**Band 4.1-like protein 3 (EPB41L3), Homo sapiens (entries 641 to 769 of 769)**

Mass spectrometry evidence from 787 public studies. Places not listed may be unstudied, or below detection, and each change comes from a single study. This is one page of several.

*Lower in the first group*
48 h after enzymatic dissociation vs undissociated monolayer, in human induced pluripotent stem cell-derived retinal pigment epithelium monolayers: 1.3x (n=3)
7 days after wounding vs 1 day after wounding, in full-thickness skin biopsies from leg wounds of healthy older adults: 1.4x (n=14)
periprosthetic joint infection vs non-infectious arthroplasty failure, in sonicate fluid from arthroplasty components removed at revision surgery from people: 2x (n=24)

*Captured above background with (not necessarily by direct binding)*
wild-type KRAS PhastID pull-down vs no-bait control, in PhastID proximity-labeling streptavidin pull-downs from human A549 cells: 11x (n=3)
KRAS G12C PhastID pull-down vs no-bait control, in PhastID proximity-labeling streptavidin pull-downs from human A549 cells: 11x (n=3)
KRAS G12D PhastID pull-down vs no-bait control, in PhastID proximity-labeling streptavidin pull-downs from human A549 cells: 11x (n=3)
KRAS G12V PhastID pull-down vs no-bait control, in PhastID proximity-labeling streptavidin pull-downs from human A549 cells: 5.5x (n=3)
extracellular vesicles vs conditioned medium, in extracellular vesicles from primary human adipose-derived stem/stromal cells cultured in serum-free medium vs conditioned medium of primary human adipose-derived stem/stromal cells cultured in serum-free medium: quantified only in ASC vesicles (n=3)
TMEM98-BirA* pull-down vs BirA* alone, in streptavidin pull-downs of biotinylated proteins from human ARPE-19 cells stably expressing BirA* fusions: 3.3x (n=3)
FLAG-TurboID-UPF1 vs FLAG-TurboID alone, in SMG7 knockout cells, in streptavidin pull-downs of biotinylated proteins from human Flp-In T-REx 293 cells expressing FLAG-TurboID constructs: quantified only in UPF1 SMG7 KO (n=3)
TurboID-PARP7 pull-down vs parental cells without TurboID, in streptavidin pull-downs of biotinylated proteins from human HAP1 cells: 8.3x (n=3)
wild-type Sec61b pull-down vs control pull-down, in Sec61b pull-downs from human HEK293 cells: 7x (n=2)
Kir2.1 wild-type BioID vs transmembrane control BioID, in BirA*-FLAG bait BioID streptavidin pull-downs from human Flp-In T-REx 293 cells: 5.5x (n=3)
AXL-BirA-HA pull-down vs BirA-HA alone, both not stimulated, in BioID streptavidin pull-downs from human HEK293 cells: quantified only in AXL bait (n=3)
AXL-BirA-HA pull-down vs BirA-HA alone, both stimulated with GAS6, in BioID streptavidin pull-downs from human HEK293 cells: quantified only in AXL bait GAS6 (n=3)
BirA*-FLAG-HDLBP induced (doxycycline) vs uninduced, both with biotin, in streptavidin pull-downs of biotinylated proteins from human HEK293 Flp-In T-REx cells carrying BirA*-FLAG-HDLBP: 24x (n=2)
SH-SZT2 pull-down (starved) vs SH-GFP pull-down, in anti-Strep pull-downs from human HEK293 Flp-In T-REx cells inducibly expressing SH-tagged bait: 7.6x (n=6)
RNPS1 C-terminal deletion-TurboID vs NLS-TurboID control, in streptavidin pull-downs of biotinylated proteins from human HEK293 Flp-In T-REx cells expressing FLAG-TurboID constructs: quantified only in RNPS1 DelC (n=4)
RNPS1 RRM-TurboID vs NLS-TurboID control, in streptavidin pull-downs of biotinylated proteins from human HEK293 Flp-In T-REx cells expressing FLAG-TurboID constructs: quantified only in RNPS1 RRM (n=4)
TurboID-CFTR WT pull-down vs non-transfected cells, in streptavidin pull-downs of biotinylated proteins from human HEK293 cells: 51x (n=4)
APEX-ABCC4 vs knockout cells without APEX construct, DMSO-treated, in streptavidin pull-downs of APEX-ABCC4 proximity labeling in ABCC4-knockout HEK293 cells: quantified only in ABCC4 DMSO (n=2)
LYN-miniTurbo pull-down vs GFP-miniTurbo, both DMSO, in streptavidin pull-downs of miniTurbo proximity labelling in human Flp-In T-REx 293 cells: 9x (n=3)
Flag-GNL3 pull-down vs Flag vector control pull-down, in anti-Flag pull-downs from human HEK293 cells stably expressing Flag vector or Flag-GNL3: 9.1x (n=3)
CPOX-HA pull-down vs mock, in anti-HA pull-downs from human HEK293 cells: quantified only in CPOX-HA (n=4)
anti-CCT3 IP vs mock IgG IP, nuclear fraction, in pull-downs from the nuclear fraction of DSP-crosslinked human HEK293-F cells: 4.2x (n=4)
HDAC1-BirA* pull-down vs BirA*-NLS, in streptavidin pull-downs from human HEK293T cells transiently expressing BirA* fusion proteins: 4.2x (n=3)
BirA*-CoREST1 pull-down vs BirA*-NLS, in streptavidin pull-downs from human HEK293T cells transiently expressing BirA* fusion proteins: 2.1x (n=3)
organic solvent extraction of cross-linked nucleic acid-protein complexes vs total cell lysate, in human 293T cells: 3.6x (n=3)
APEX2-SEC12 vs APEX2 alone, in parental cells, in human 293T cells expressing APEX2 alone or APEX2-tagged ER exit site components: 5.2x (n=4)
APEX2-SEC13 vs APEX2 alone, in parental cells, in human 293T cells expressing APEX2 alone or APEX2-tagged ER exit site components: 11x (n=4)
APEX2-SEC23B vs APEX2 alone, in parental cells, in human 293T cells expressing APEX2 alone or APEX2-tagged ER exit site components: 5.8x (n=4)
APEX2-SEC24A vs APEX2 alone, in parental cells, in human 293T cells expressing APEX2 alone or APEX2-tagged ER exit site components: 4.2x (n=4); this study has 7 more such comparisons
BioID2-LRRK2 pull-down vs BioID2 tag alone, in BioID2 streptavidin pull-downs from human HEK293T cells: 3.7x (n=9)
single-stranded DNA oligomer 034 pull-down vs beads only, in lysates of interferon-treated, differentiated HBV-replicating HepG2H1.3 cells, pulled down with streptavidin beads: quantified only in ssDNA 034 (n=4)
nuclear HSL immunoprecipitation vs IgG control, in nuclear anti-HSL immunoprecipitates from human preadipocytes vs nuclear anti-IgG immunoprecipitates from human preadipocytes: 22x (n=3)
mouse anti-ITM2B pull-down vs mouse IgG control, in anti-ITM2B immunoprecipitates from post-mortem human retina: 4x (n=3, technical repeats)
APEX2-CCNF biotinylation with biotin-phenol vs without biotin-phenol, in streptavidin pull-downs from human SH-SY5Y cells stably expressing myc-APEX2-CCNF: 5x (n=3)
GFP-FAM111A wild type with doxycycline vs no doxycycline, in GFP-Trap pull-downs from human U2OS cells with doxycycline-inducible GFP-FAM111 constructs: 5.6x (n=3)
APEX2 biotinylation with H2O2 vs no H2O2 control, both DMSO, in APEX2-FLAG-LC3B proximity-labeling pull-downs of autophagosome-enriched fractions from human U2OS cells: 2.8x (n=4)

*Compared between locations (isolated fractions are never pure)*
embryonal carcinoma cells vs foreskin fibroblasts, in Homo sapiens: quantified only in Fibroblasts (n=3)
adipocyte-fraction EVs vs stromal vascular fraction EVs, in Homo sapiens extracellular vesicles: 1.7x lower (n=11)
density fraction 4 (endo-lysosomal-enriched EVs) vs fraction 1 (plasma membrane-enriched EVs), in extracellular vesicles isolated by density gradient from postmortem brain tissue of individuals with Alzheimer's disease: 2x higher (n=8)
immune-enriched vs tumor-enriched cellular neighborhood, in archival FFPE triple-negative breast cancer tissue, laser-microdissected cellular neighborhoods: 1.5x higher (n=4)
P1 subpopulation vs unfractionated bulk sEVs, in Homo sapiens cardiac progenitor cells extracellular vesicles: 4.6x higher (n=4)
membrane/organelle fraction vs cytosol, resting cells, in Homo sapiens CD4+ T cells: 1.6x higher (n=3)
artery vs adjacent parenchyma, non-demented control, in Homo sapiens: 1.9x lower (n=4)
isolated cerebral vessels vs bulk cortical tissue, in cortical brain tissue of healthy adult humans: 4x lower (n=4)
cortical plate vs ventricular zone, in microdissected layers of human developing neocortex: 2.3x higher (n=4, technical repeats)
nucleus vs cytoplasm in mock-infected cells, in Homo sapiens cultured cells: 2.5x higher (n=4)
embryonic stem cells vs foreskin fibroblasts, in Homo sapiens: 1.8x lower (n=3)
FOXJ1-positive vs FOXJ1-negative epithelium, in laser-microdissected epithelial cells from human fallopian tube lesions and high-grade serous carcinoma: 2.8x higher (n=25)
fibroblasts vs iPSCs, in Homo sapiens: 3.4x higher (n=3)
foreskin fibroblasts vs H9 embryonic stem cells, in Homo sapiens: 1.9x higher (n=3)
foreskin fibroblasts vs HS980 embryonic stem cells, in Homo sapiens: 1.7x higher (n=3)
nuclear vs cytoplasmic fraction, mock-infected, in Homo sapiens foreskin fibroblasts: 1.8x higher (n=3)
plasma membrane vs crude membrane in HBMEC/ciB cells, in Homo sapiens HBMEC/ciB cells: 1.9x higher (n=3)
plasma membrane vs crude membrane in hCMEC/D3 cells, in Homo sapiens hCMEC/D3 cells: 1.7x higher (n=3)
nuclear fraction vs cytoplasmic fraction, in Homo sapiens HEK293F cells: 2.6x higher (n=4)
hepatic stellate cells vs hepatocytes, in Homo sapiens: 13x higher (n=3)
HepG2 cells vs PH5CH hepatocytes, in Homo sapiens: 1.8x higher (n=3)
HUVECs vs iPSCs, in Homo sapiens: 15x higher (n=3)
hiPS cells vs HEK293 cells, both carrying inducible KRAB-dCas9, in Homo sapiens: 2.7x lower (n=3)
neurites vs somata, wild-type ZNF804A, in Homo sapiens iPSC-derived cortical neurons: 1.6x higher (n=5)
MCF-7 vs HEK293 cells, in Homo sapiens: 14x lower (n=3)
hSYN1::dTomato+ neurons vs SOX2::EGFP+ progenitors at day 40, in Homo sapiens: 1.5x higher (n=3)
hSYN1::dTomato+ neurons vs SOX2::EGFP+ progenitors at day 60, in Homo sapiens: 2.2x higher (n=3)
hSYN1::dTomato+ neurons vs SOX2::EGFP+ progenitors at day 90, in Homo sapiens: 1.4x higher (n=3)
hSYN1::dTomato+ neurons vs SOX2::EGFP+ progenitors at day 120, in Homo sapiens: 1.3x higher (n=3)
islets vs exocrine tissue, non-pregnant, in Homo sapiens: 3.8x higher (n=6)
stroma vs tumor epithelium, in Homo sapiens: 2.9x higher (n=15)
large EVs vs small EVs, both from non-demented controls, in Homo sapiens prefrontal cortex: 2.5x higher (n=3, technical repeats)
spinal cord vs cerebral cortex, in formalin-fixed paraffin-embedded mid-gestation human fetal brain tissue (14-16 gestational weeks): 2.8x higher (n=6)

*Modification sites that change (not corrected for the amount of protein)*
K398 acetylation (Q9Y2J2): HDAC3 knockout with catalytically inactive HDAC3 vs wild type, in human HAP1 cells: 1.4x lower (n=3)
S420 phosphorylation (Q9Y2J2): calcium ionophore-derived EVs (30 min) vs PBS, in human HMEC-1 microvascular endothelial cells: 1.6x lower (n=3)
S420 phosphorylation (Q9Y2J2): okadaic acid vs untreated, in human retinal pigment epithelial cells: 1.8x higher (n=3)
S460 phosphorylation (Q9Y2J2): SARS-CoV-2 infection (24 h) vs mock, in human A549-ACE2 cells: 3x lower (n=3)
S460 phosphorylation (Q9Y2J2): 10% serum (10 min) vs untreated, in human cardiac myocytes (HCM) in culture: 2.1x lower (n=4)
S460 phosphorylation (Q9Y2J2): DYRK1B-SFB overexpression (doxycycline, 36 h) vs DYRK1B control line, in human RPE1 epithelial cells: 1.7x higher (n=2)
S460 phosphorylation (Q9Y2J2): kinase-dead DYRK1A(K188R)-SFB vs wild-type DYRK1A-SFB overexpression, in human RPE-1 retinal pigment epithelial cells: 1.6x lower (n=4)
S460 phosphorylation (Q9Y2J2): 2 µM rosiglitazone vs solvent control, in differentiated human SGBS adipocytes at day 12: 2.6x lower (n=4)
S460 phosphorylation (Q9Y2J2): differentiated adipocytes (solvent) vs preadipocytes, in differentiated human SGBS adipocytes at day 12 vs human SGBS preadipocytes: 2.1x higher (n=4)
S460 phosphorylation (Q9Y2J2): SCF (8 min) vs untreated, in human skin-derived mast cells cultured from skin: 2.1x lower (n=3)
S460 phosphorylation (Q9Y2J2): SCF (8 min) vs untreated, in human skin-derived mast cells cultured from foreskin tissue: 2.1x lower (n=3)
S460 phosphorylation (Q9Y2J2): 4 days vs 0 min of differentiation, in human pluripotent stem cells differentiating into cerebral organoids: 1.4x lower (n=4)
S460 phosphorylation (Q9Y2J2): 8 days vs 0 min of differentiation, in human pluripotent stem cells differentiating into cerebral organoids: 2x higher (n=4)
S5 phosphorylation (Q9Y2J2): longdaysin (10 µM, 48 h) vs DMSO, in human U2OS cells: 1.8x higher (n=3)
S55 phosphorylation (Q9Y2J2): 10 µM ALGERNON (72 h) vs untreated, in human U251 glioblastoma cells: 2.2x higher (n=4)
S7 and/or S9 phosphorylation (Q9Y2J2): longdaysin (10 µM, 48 h) vs DMSO, in human U2OS cells: 2.7x higher (n=3)
S760 and/or T761 phosphorylation (Q9Y2J2): USP7 inhibitor (2 h) vs untreated, in human retinal pigment epithelial cells: 1.4x lower (n=3)
S760 and/or T761 phosphorylation (Q9Y2J2): USP7 inhibitor (4 h) vs untreated, in human retinal pigment epithelial cells: 1.8x lower (n=2)
S762 phosphorylation (Q9Y2J2): cardiac progenitor cell EVs (30 min) vs PBS, in human HMEC-1 microvascular endothelial cells: 1.6x higher (n=3)
S762 phosphorylation (Q9Y2J2): USP7 inhibitor (4 h) vs untreated, in human retinal pigment epithelial cells: 1.3x higher (n=2)
S762 phosphorylation (Q9Y2J2): 1 day vs 0 min of differentiation, in human pluripotent stem cells differentiating into cerebral organoids: 1.3x lower (n=4)
S762 phosphorylation (Q9Y2J2): 4 days vs 0 min of differentiation, in human pluripotent stem cells differentiating into cerebral organoids: 2.1x lower (n=4)
S88 phosphorylation (Q9Y2J2): 10% serum (10 min) vs untreated, in human cardiac myocytes (HCM) in culture: 2.2x lower (n=4)
S88 phosphorylation (Q9Y2J2): M2a (M-CSF, then IL-4 and IL-13) vs M1 (GM-CSF, then LPS and IFN-γ), in primary human monocyte-derived macrophages differentiated in vitro from blood CD14+ monocytes: 3.6x higher (n=4)
S88 phosphorylation (Q9Y2J2): 4 days vs 0 min of differentiation, in human pluripotent stem cells differentiating into cerebral organoids: 1.6x lower (n=4)
S9 phosphorylation (Q9Y2J2): brigatinib (2.5 µM, 24 h) vs untreated, in human OVCAR-8 ovarian cancer cells: 1.5x higher (n=3)
S9 phosphorylation (Q9Y2J2): 4 days vs 0 min of differentiation, in human pluripotent stem cells differentiating into cerebral organoids: 2x lower (n=4)
S91 phosphorylation (Q9Y2J2): 2 µM rosiglitazone vs solvent control, in differentiated human SGBS adipocytes at day 12: 3.1x lower (n=4)
S92 phosphorylation (Q9Y2J2): 2 µM rosiglitazone vs solvent control, in differentiated human SGBS adipocytes at day 12: 3.1x lower (n=4)
S94 phosphorylation (Q9Y2J2): orthochromatic stage vs polychromatophilic stage, in FACS-sorted erythroid cells from in vitro differentiation of human CD34+ hematopoietic stem and progenitor cells: 2.4x higher (n=4)
S962 phosphorylation (Q9Y2J2): RICTOR shRNA vs scrambled shRNA, both not irradiated, in human ACHN kidney cancer cells with RICTOR shRNA vs human ACHN kidney cancer cells with scrambled shRNA: 4.1x higher (n=4)
S962 phosphorylation (Q9Y2J2): RICTOR shRNA vs scrambled shRNA, both after ionizing irradiation, in human ACHN kidney cancer cells with RICTOR shRNA vs human ACHN kidney cancer cells with scrambled shRNA: 4.3x higher (n=4)
S962 phosphorylation (Q9Y2J2): DYRK1B-SFB overexpression (doxycycline, 36 h) vs DYRK1B control line, in human RPE1 epithelial cells: 1.7x higher (n=2)
S962 phosphorylation (Q9Y2J2): DYRK1A(WT)-SFB overexpression vs parental, in human RPE-1 retinal pigment epithelial cells: 1.5x lower (n=4)
S962 phosphorylation (Q9Y2J2): kinase-dead DYRK1A(K188R)-SFB vs wild-type DYRK1A-SFB overexpression, in human RPE-1 retinal pigment epithelial cells: 1.6x higher (n=4)
S962 phosphorylation (Q9Y2J2): 4 days vs 0 min of differentiation, in human pluripotent stem cells differentiating into cerebral organoids: 2x lower (n=4)
S97 and/or S99 phosphorylation (Q9Y2J2): brigatinib (2.5 µM, 24 h) vs untreated, in human OVCAR-8 ovarian cancer cells: 4.9x higher (n=3)
T401 phosphorylation (Q9Y2J2): DYRK1A(WT)-SFB overexpression vs parental, in human RPE-1 retinal pigment epithelial cells: 1.4x higher (n=4)
T401 phosphorylation (Q9Y2J2): kinase-dead DYRK1A(K188R)-SFB vs wild-type DYRK1A-SFB overexpression, in human RPE-1 retinal pigment epithelial cells: 1.5x lower (n=4)
T462 phosphorylation (Q9Y2J2): DYRK1B-SFB overexpression (doxycycline, 36 h) vs DYRK1B control line, in human RPE1 epithelial cells: 1.7x higher (n=2)
T462 phosphorylation (Q9Y2J2): 1 day vs 0 min of differentiation, in human pluripotent stem cells differentiating into cerebral organoids: 1.3x lower (n=4)
T462 phosphorylation (Q9Y2J2): 4 days vs 0 min of differentiation, in human pluripotent stem cells differentiating into cerebral organoids: 2x lower (n=4)
T462 phosphorylation (Q9Y2J2): 8 days vs 0 min of differentiation, in human pluripotent stem cells differentiating into cerebral organoids: 2.1x higher (n=4)
T467 phosphorylation (Q9Y2J2): 4 days vs 0 min of differentiation, in human pluripotent stem cells differentiating into cerebral organoids: 2.9x lower (n=4)
T469 phosphorylation (Q9Y2J2): SARS-CoV-2 infection (24 h) vs mock, in human A549-ACE2 cells: 2.6x lower (n=3)
T469 phosphorylation (Q9Y2J2): DYRK1B-SFB overexpression (doxycycline, 36 h) vs DYRK1B control line, in human RPE1 epithelial cells: 1.7x lower (n=2)
T469 phosphorylation (Q9Y2J2): DYRK1A(WT)-SFB overexpression vs parental, in human RPE-1 retinal pigment epithelial cells: 2.2x lower (n=4)
T469 phosphorylation (Q9Y2J2): kinase-dead DYRK1A(K188R)-SFB vs wild-type DYRK1A-SFB overexpression, in human RPE-1 retinal pigment epithelial cells: 2.3x higher (n=4)
T469 phosphorylation (Q9Y2J2): 4 days vs 0 min of differentiation, in human pluripotent stem cells differentiating into cerebral organoids: 1.7x lower (n=4)
T492 phosphorylation (Q9Y2J2): DYRK1B-SFB overexpression (doxycycline, 36 h) vs DYRK1B control line, in human RPE1 epithelial cells: 1.8x higher (n=2)
T492 phosphorylation (Q9Y2J2): 2 µM rosiglitazone vs solvent control, in differentiated human SGBS adipocytes at day 12: 1.8x lower (n=4)
T492 phosphorylation (Q9Y2J2): differentiated adipocytes (solvent) vs preadipocytes, in differentiated human SGBS adipocytes at day 12 vs human SGBS preadipocytes: 16x higher (n=4)
T492 phosphorylation (Q9Y2J2): 4 days vs 0 min of differentiation, in human pluripotent stem cells differentiating into cerebral organoids: 1.6x lower (n=4)
T492 phosphorylation (Q9Y2J2): 8 days vs 0 min of differentiation, in human pluripotent stem cells differentiating into cerebral organoids: 2.7x higher (n=4)
T492 and/or S495 phosphorylation (Q9Y2J2): 10 µM L41 (72 h) vs untreated, in human U251 glioblastoma cells: 1.7x higher (n=4)
T56 phosphorylation (Q9Y2J2): 10% serum (10 min) vs untreated, in human ML-1 cells: 3.6x lower (n=4)
T56 phosphorylation (Q9Y2J2): 10 µM ALGERNON (72 h) vs untreated, in human U251 glioblastoma cells: 1.9x higher (n=4)